## CAR 12:0;DC

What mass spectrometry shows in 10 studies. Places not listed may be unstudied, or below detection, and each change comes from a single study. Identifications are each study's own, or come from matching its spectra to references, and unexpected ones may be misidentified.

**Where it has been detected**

* blood serum (Homo sapiens) [2 studies]
* blood serum (Bos taurus) [1 study]
* urine (Homo sapiens) [1 study]
* induced pluripotent stem cells (Homo sapiens) [1 study]
* pluripotent stem cells (Homo sapiens) [1 study]
* definitive endoderm (Homo sapiens) [1 study]
* anterior foregut endoderm (Homo sapiens) [1 study]
* lung progenitor cells (Homo sapiens) [1 study]
* blood serum (Mus musculus) [1 study]
* lung (Mus musculus) [1 study]
* skeletal muscle (tibialis anterior) (Mus musculus) [1 study]
* skeletal muscle (upper arm) (Mus musculus) [1 study]
* kidney (Mus musculus) [1 study]
* blood serum (Oncorhynchus mykiss) [1 study]
* blood serum (Rattus norvegicus) [1 study]